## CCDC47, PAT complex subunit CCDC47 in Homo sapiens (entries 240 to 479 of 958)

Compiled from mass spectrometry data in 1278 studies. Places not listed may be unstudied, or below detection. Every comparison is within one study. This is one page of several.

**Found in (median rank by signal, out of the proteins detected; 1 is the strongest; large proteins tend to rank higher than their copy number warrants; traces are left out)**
  blood outgrowth endothelial cells; rank 1400 of 8300 (1 study)
  PLB-985 cells; rank 1200 of 5900 (1 study)
  2102Ep cells; rank 880 of 3200 (1 study)
  bone marrow mesenchymal stem cells; rank 980 of 4000 (3 studies, 240 to 1300)
  HT-29 cells; rank 1300 of 7100 (6 studies, 1300 to 2600)
  MOLM-13 cells; rank 1100 of 4800 (4 studies, 840 to 1300)
  NALM-6 cells; rank 1400 of 8100 (1 study)
  MRC-5 cells; rank 930 of 3500 (3 studies, 560 to 930)
  Ishikawa cells; rank 1100 of 5400 (2 studies, 1100 to 1200)
  HPNE cells; rank 1100 of 4900 (1 study)
  SCC13 cells; rank 1000 of 4400 (1 study)
  SK-OV-3 cells; rank 1000 of 4400 (4 studies, 650 to 1900)
  KM12SM cells; rank 1300 of 6700 (1 study)
  SU-DIPGXIII cells; rank 810 of 2600 (1 study)
  HFE cells; rank 640 of 1700 (1 study)
  dermal fibroblasts; rank 1200 of 5300 (10 studies, middle half 890 to 1600)
  DLD-1 cells; rank 980 of 3800 (9 studies, middle half 650 to 1100)
  CD34+ hematopoietic stem/progenitor cells; rank 1300 of 7000 (1 study)
  amniotic fluid cells; rank 830 of 2700 (1 study)
  pheochromocytoma cells; rank 960 of 3600 (1 study)
  HK-2 cells (Homo sapiens with Severe acute respiratory syndrome coronavirus 2); rank 1100 of 4300 (1 study)
  skeletal muscle myotubes; rank 940 of 3400 (2 studies, 740 to 1100)
  keratinocytes; rank 1000 of 4100 (6 studies, 580 to 1800)
  SW480 cells; rank 1300 of 6700 (8 studies, middle half 1200 to 1800)
  WI-38 cells; rank 800 of 2500 (1 study)
  hepatocytes; rank 960 of 3500 (7 studies, 680 to 1300)
  UT-7 cells; rank 1200 of 5900 (1 study)
  cardiac endothelial cells; rank 1500 of 8400 (1 study)
  NCI-H1975 cells; rank 1200 of 5500 (2 studies, 920 to 1500)
  AsPC-1 cells; rank 1200 of 5300 (2 studies, 540 to 1800)
  fibroblasts; rank 1200 of 5700 (6 studies, 840 to 2200)
  cancer cell lines; rank 1400 of 6900 (2 studies, 910 to 1800)
  SK-N-BE(2) cells; rank 1300 of 6600 (2 studies, 600 to 2000)
  OSU-CLL cells; rank 470 of 840 (1 study)
  SD-1 cells; rank 1200 of 5700 (1 study)
  esophagus; rank 1100 of 4600 (4 studies, 850 to 1700)
  HFFF-TERT fibroblasts (Homo sapiens with human cytomegalovirus); rank 1200 of 5800 (1 study)
  HEL92.1.7 cells; rank 1300 of 5800 (1 study)
  kidney endothelial cells; rank 1500 of 8500 (1 study)
  AMO-1 cells; rank 1000 of 3900 (2 studies, 840 to 1200)
  trophoblast stem cells; rank 1200 of 5200 (2 studies, 390 to 2000)
  SK-N-SH cells (Homo sapiens with Japanese encephalitis virus); rank 930 of 3200 (1 study)
  liver endothelial cells; rank 1500 of 8400 (1 study)
  Huh1 cells; rank 1300 of 5900 (2 studies, 1100 to 1500)
  granulosa cells; rank 1000 of 4000 (4 studies, 770 to 1700)
  A549 cells; rank 1300 of 6300 (28 studies, middle half 1000 to 1500)
  HT-1080 cells; rank 1200 of 5000 (5 studies, 890 to 1400)
  HepG2 cells; rank 1300 of 6000 (20 studies, middle half 860 to 1500)
  lung endothelial cells; rank 1500 of 8500 (1 study)
  LM3 cells; rank 1200 of 5300 (1 study)
  MFM223 and MDA-MB-231 cells; rank 1400 of 6900 (1 study)
  KG-1 cells; rank 1300 of 6000 (1 study)
  HEL cells; rank 1200 of 5500 (1 study)
  BE(2)-C cells; rank 1200 of 5400 (2 studies, 1100 to 1400)
  MKN cells; rank 800 of 2200 (1 study)
  cardiac organoids; rank 1200 of 5200 (2 studies, 690 to 1800)
  1BR3-hTERT cells; rank 1500 of 7400 (1 study)
  iPSC-derived neural cells; rank 1500 of 8300 (1 study)
  brain endothelial cells; rank 1600 of 8500 (1 study)
  MNT-1 cells; rank 1300 of 5800 (2 studies, 810 to 1800)
  A549 cells (Homo sapiens with Influenza B virus); rank 1200 of 5300 (1 study)
  lentoid bodies; rank 1600 of 8700 (1 study)
  1411H cells; rank 780 of 2100 (1 study)
  SUIT-2.028 cells; rank 710 of 1700 (1 study)
  JJN-3 cells; rank 1600 of 8400 (1 study)
  iPSC-derived myoblasts; rank 1300 of 5700 (1 study)
  AML cells; rank 1300 of 5800 (4 studies, 1000 to 2800)
  cholangiocytes; rank 1500 of 7500 (1 study)
  cartilage chondrocytes; rank 950 of 3100 (1 study)
  organotypic epidermis; rank 1400 of 6700 (1 study)
  SK-N-SH cells; rank 990 of 3300 (1 study)
  BT40 cells; rank 1200 of 4600 (1 study)
  SK-MEL-147 cells; rank 1500 of 8000 (1 study)
  HEK293T cells; rank 1200 of 5300 (45 studies, middle half 750 to 1500)
  Caco-2 cells (Homo sapiens with Severe acute respiratory syndrome coronavirus 2); rank 1200 of 5100 (4 studies, 660 to 1900)
  U-87 MG cells; rank 1200 of 5200 (4 studies, 1100 to 1400)
  aortic endothelial cells; rank 1400 of 6100 (2 studies, 1200 to 1500)
  Huh7 cells (Homo sapiens with Dengue virus); rank 740 of 1800 (1 study)
  NBL-S cells; rank 1100 of 3900 (1 study)
  HCC1937 cells; rank 1100 of 4100 (1 study)
  Expi293F cells; rank 1000 of 3400 (1 study)
  SK-N-SH cells (Homo sapiens with West Nile virus); rank 990 of 3200 (1 study)
  H1299 cells; rank 1500 of 7300 (3 studies, 270 to 2200)
  MelJuSo cells; rank 1200 of 5000 (2 studies, 920 to 1600)
  A375R cells; rank 1300 of 5600 (1 study)
  T47D cells; rank 1100 of 3800 (7 studies, 660 to 1600)
  HaCaT cells; rank 1200 of 4900 (6 studies, 830 to 1900)
  A375 cells; rank 1300 of 5900 (14 studies, middle half 960 to 1500)
  skin fibroblasts; rank 1100 of 4100 (9 studies, middle half 1100 to 1400)
  iPSC-derived microglia; rank 1400 of 6500 (3 studies, 1100 to 1700)
  SK-MEL-239 cells; rank 1200 of 4700 (1 study)
  osteosarcoma cells; rank 1500 of 7100 (1 study)
  HFF-1 cells; rank 1200 of 4700 (4 studies, 810 to 2000)
  92-1 cells; rank 960 of 2900 (1 study)
  meibomian gland carcinoma cells; rank 1100 of 3800 (1 study)
  UM-UC-3 cells; rank 1100 of 4100 (2 studies, 1000 to 1300)
  HPAC cells; rank 1400 of 6100 (1 study)
  HBEC3-KT cells; rank 1200 of 4600 (1 study)
  tumor; rank 1400 of 6200 (1 study)
  mesenchymal stem cells; rank 1200 of 4800 (4 studies, 750 to 1300)
  peripheral blood leukemia cells; rank 1300 of 5600 (3 studies, 1000 to 1500)
  Tig120 fibroblasts; rank 1100 of 3500 (1 study)
  A549-hACE2 cells; rank 1500 of 6700 (1 study)
  U2OS cells; rank 1200 of 4800 (20 studies, middle half 880 to 1800)
  A549 cells (Homo sapiens with Simian adenovirus Y25 with Severe acute respiratory syndrome coronavirus 2); rank 1400 of 6400 (1 study)
  stem cell-derived cerebral organoids; rank 1300 of 5600 (1 study)
  stem cell-derived islets; rank 1200 of 4700 (1 study)
  tumor pericytes; rank 1300 of 5600 (1 study)
  A549-hACE2 cells (Homo sapiens with Severe acute respiratory syndrome coronavirus 2); rank 1500 of 6700 (1 study)
  THP-1 macrophages; rank 1300 of 4900 (7 studies, 840 to 1900)
  AC16 cells (Homo sapiens with Severe acute respiratory syndrome coronavirus 2); rank 1200 of 4400 (1 study)
  Huh7 cells (Homo sapiens with Zika virus); rank 770 of 1800 (1 study)
  DAOY cells; rank 1400 of 5900 (2 studies)
  MIA PaCa-2 cells; rank 1400 of 6100 (9 studies, middle half 1300 to 1500)
  A549 cells (Homo sapiens with Severe acute respiratory syndrome coronavirus 2); rank 1200 of 4100 (4 studies, 950 to 2200)
  HFFF2 cells (Homo sapiens with Human betaherpesvirus 5); rank 1500 of 6800 (1 study)
  adrenal gland; rank 1500 of 6900 (2 studies, 900 to 2100)
  Huh7 cells (Homo sapiens with Poliovirus); rank 770 of 1800 (1 study)
  IMR-32 cells; rank 1000 of 3200 (1 study)
  SH-SY5Y cells; rank 1500 of 7100 (15 studies, middle half 1200 to 1700)
  VL-17A cells; rank 1400 of 6100 (1 study)
  OE19 cells; rank 1000 of 3200 (1 study)
  peripheral blood leukocytes; rank 1200 of 4100 (1 study)
  lung tumor; rank 1300 of 4700 (5 studies, 910 to 1900)
  A431 cells; rank 1400 of 6200 (4 studies, 1200 to 2600)
  umbilical vein endothelial cells; rank 1300 of 5400 (5 studies, 1100 to 2500)
  dermal microvascular endothelial cells; rank 1500 of 6700 (2 studies, 1200 to 1800)
  coronary artery endothelial cells; rank 1300 of 4700 (3 studies, 460 to 2300)
  SIG-M5 cells; rank 1400 of 5800 (1 study)
  blastocyst; rank 1400 of 5800 (1 study)
  Purkinje cells; rank 1100 of 3400 (1 study)
  NT2 cells; rank 1500 of 6100 (2 studies, 1300 to 1600)
  pancreatic islets; rank 1300 of 4700 (3 studies, 1000 to 1300)
  trophectoderm stem cells; rank 1000 of 3000 (1 study)
  SK-HEP-1 cells; rank 1100 of 3600 (1 study)
  thoracic aorta; rank 1500 of 6800 (1 study)
  giant cell tumor of bone cells; rank 1600 of 7000 (1 study)
  SET-2 cells; rank 1400 of 5900 (1 study)
  synovial fibroblasts; rank 1500 of 6000 (1 study)
  AC16 cells; rank 1500 of 6500 (2 studies, 1400 to 1600)
  dermal lymphatic endothelial cells; rank 1300 of 4600 (1 study)
  HUVEC-CS cells; rank 1500 of 5900 (1 study)
  OKF6/TERT1 cells; rank 1200 of 4100 (1 study)
  MDA-MB-231 cells; rank 1300 of 4500 (35 studies, middle half 990 to 1700)
  LX-2 cells; rank 1600 of 7300 (2 studies, 1600 to 1700)
  BJ-5ta cells; rank 1500 of 6400 (1 study)
  HL-60 cells; rank 1200 of 3800 (5 studies, 710 to 1300)
  EOL-1 cells; rank 1500 of 5900 (1 study)
  SNU-387 cells; rank 1500 of 6300 (2 studies, 1500 to 1600)
  monocyte-derived macrophages; rank 1300 of 5000 (8 studies, middle half 1100 to 1400)
  ARPE-19 cells; rank 1500 of 6600 (2 studies, 850 to 2200)
  COR-L24 cells; rank 1800 of 8500 (1 study)
  HCT-15 cells; rank 1500 of 5900 (2 studies, 760 to 2200)
  intestinal organoid monolayers (Homo sapiens with microbial community); rank 1500 of 6300 (1 study)
  N/TERT keratinocytes; rank 1300 of 4700 (1 study)
  OCI-AML3 cells; rank 1300 of 4300 (3 studies, 1000 to 1400)
  RT-112 cells; rank 970 of 2600 (1 study)
  NCI-H929 cells; rank 1800 of 8500 (1 study)
  Flp-In 293 cells; rank 1700 of 7700 (1 study)
  H1944 cells; rank 990 of 2700 (1 study)
  skin organoid epidermis; rank 1600 of 7100 (1 study)
  ME-1 cells; rank 1500 of 5800 (1 study)
  Patu-T cells; rank 1000 of 2800 (1 study)
  brain organoids (Homo sapiens with Oropouche virus); rank 1400 of 5200 (1 study)
  Merkel cell carcinoma xenograft tumor (Homo sapiens with Mus musculus); rank 2000 of 11000 (1 study)
  bone marrow mesenchymal stromal cells; rank 1300 of 4800 (2 studies, 1200 to 1500)
  BT12 cells; rank 940 of 2400 (1 study)
  iPSC-derived cardiomyocytes; rank 1500 of 6000 (7 studies, 800 to 2900)
  THP-1 cells; rank 1400 of 4800 (17 studies, middle half 1000 to 1600)
  SW1463 cells; rank 1800 of 8600 (1 study)
  astrocytes; rank 1400 of 4800 (2 studies, 830 to 1900)
  mature monocyte-derived dendritic cells; rank 1200 of 3800 (1 study)
  hepatocyte spheroids; rank 1100 of 3200 (3 studies, 910 to 1400)
  pancreatic tumor epithelium; rank 1100 of 3200 (1 study)
  LM2 cells; rank 1700 of 7400 (1 study)
  H226 cells; rank 1100 of 3100 (1 study)
  OCI-AML2 cells; rank 1400 of 5200 (2 studies, 1400 to 1500)
  hESC-derived organoids; rank 1700 of 7200 (1 study)
  OMM2.5 cells; rank 1100 of 3400 (1 study)
  C1R cells; rank 940 of 2200 (1 study)
  OCI-AML5 cells; rank 1500 of 5900 (1 study)
  NCI-H838 cells; rank 1100 of 3100 (1 study)
  Huh7 xenograft tumor (Homo sapiens with Mus musculus); rank 1300 of 4400 (1 study)
  podocytes; rank 1000 of 2700 (2 studies, 950 to 1100)
  AML blasts; rank 1400 of 5000 (1 study)
  myoblasts (Homo sapiens with Zika virus); rank 1200 of 3300 (1 study)
  Panc 10.05 cells; rank 1500 of 5500 (1 study)
  MDA-MB-231-LM2 cells; rank 1500 of 5600 (1 study)
  testis; rank 1500 of 5700 (1 study)
  MCF10A cells; rank 1500 of 5600 (9 studies, middle half 1200 to 1600)
  breast cell lines; rank 980 of 2300 (1 study)
  PL-21 cells; rank 1500 of 5700 (1 study)
  liver; rank 1400 of 4700 (20 studies, middle half 1200 to 1600)
  stratum corneum; rank 1200 of 3500 (1 study)
  MM.1S cells; rank 1500 of 5600 (8 studies, middle half 1000 to 1900)
  LNCaP-abl cells; rank 880 of 1900 (1 study)
  primary hepatocytes; rank 1500 of 5400 (2 studies, 1300 to 1700)
  midbrain organoids; rank 1600 of 6300 (1 study)
  osteoblasts; rank 1700 of 7100 (1 study)
  NT2-D1 cells; rank 1400 of 4800 (1 study)
  NB4 cells; rank 1400 of 4900 (2 studies, 1400 to 1500)
  coronary artery smooth muscle cells; rank 1200 of 3600 (2 studies, 1100 to 1300)
  K029A cells; rank 1700 of 6600 (1 study)
  iPSC-derived neuronal cells; rank 1800 of 7600 (1 study)
  ovarian tumor; rank 1800 of 7300 (3 studies, 1400 to 2400)
  foreskin fibroblasts; rank 1100 of 3000 (3 studies, 1000 to 1200)
  LUHMES cells; rank 1400 of 4700 (2 studies, 990 to 1800)
  pancreatic β-like cell spheroids; rank 1000 of 2400 (1 study)
  monocyte-derived mature dendritic cells (Homo sapiens with Human alphaherpesvirus 1); rank 1300 of 3900 (1 study)
  SW620 cells; rank 1700 of 6500 (5 studies, 980 to 2000)
  NCI-H23 cells; rank 1600 of 6100 (2 studies, 1200 to 2100)
  T2 cells; rank 1400 of 4700 (1 study)
  activated CD4+ T cells; rank 1200 of 3400 (1 study)
  A1847 cells; rank 1400 of 4400 (1 study)
  VCaP cells; rank 1700 of 6300 (2 studies, 1200 to 2100)
  BT-549 cells; rank 1700 of 7000 (3 studies, 1100 to 2100)
  H1688 cells; rank 970 of 2200 (1 study)
  H1975 cells; rank 1100 of 3000 (1 study)
  PeTa cells; rank 1300 of 3700 (1 study)
  luminal progenitor cells; rank 1600 of 5800 (1 study)
  BT-474 cells; rank 1600 of 6100 (3 studies, 1500 to 2600)
  esophageal epithelium; rank 1100 of 2500 (1 study)
  mature monocyte-derived dendritic cells (Homo sapiens with human herpesvirus 1); rank 1300 of 3800 (1 study)
  sonicate fluid; rank 1100 of 2700 (1 study)
  SK-BR-3 cells; rank 1600 of 5600 (3 studies, 1100 to 3000)
  THP-1 macrophages (Homo sapiens with Vaccinia virus); rank 1800 of 7200 (1 study)
  T-ALL cells; rank 1500 of 4800 (2 studies, 1000 to 1900)
  breast; rank 1600 of 5900 (3 studies, 1500 to 2800)
  gingival fibroblasts (Homo sapiens with Human alphaherpesvirus 1); rank 1500 of 5200 (1 study)
  head and neck squamous cell carcinoma tumor; rank 2100 of 9200 (1 study)
  SK-MEL-2 cells; rank 1700 of 6600 (1 study)
  ChiPS4 cells; rank 1300 of 3900 (1 study)
  HAP1 cells; rank 1800 of 7000 (12 studies, middle half 1300 to 2100)
  NLF cells; rank 1300 of 3600 (1 study)
  hTERT RPE-1 cells; rank 1800 of 7100 (3 studies, 1300 to 2100)
  pleura; rank 1600 of 5500 (1 study)
  iPSC-derived retinal pigment epithelium; rank 1900 of 7600 (1 study)
  U1 cells (Homo sapiens with Human immunodeficiency virus 1); rank 1700 of 6400 (1 study)
  3D bone model; rank 1300 of 3300 (1 study)
  epidermis of skin equivalent; rank 1300 of 3700 (1 study)